Pseudomonas aeruginosa PA14_28830, ATP-binding protein

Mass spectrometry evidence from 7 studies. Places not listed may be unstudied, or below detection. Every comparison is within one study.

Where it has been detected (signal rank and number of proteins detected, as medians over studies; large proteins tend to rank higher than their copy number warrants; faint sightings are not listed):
cultured cells — no. 860 of 2600 (6 studies, 620 to 1200)

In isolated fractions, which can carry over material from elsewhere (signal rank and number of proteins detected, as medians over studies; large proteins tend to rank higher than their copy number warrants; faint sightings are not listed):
cultured cells, polyphosphate granule-enriched pellet — no. 220 of 720 (1 study)

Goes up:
Pseudomonas aeruginosa UCBPP-PA14 cells in MOPS minimal medium; nutrient-replete growth vs 48 h nitrogen starvation: 2.2-fold (n=4)
Pseudomonas aeruginosa PA14 liquid cultures; 6 h vs 1 h of growth: 1.9-fold (n=4)
Pseudomonas aeruginosa PA14 liquid cultures; 10 h vs 1 h of growth: 1.7-fold (n=4)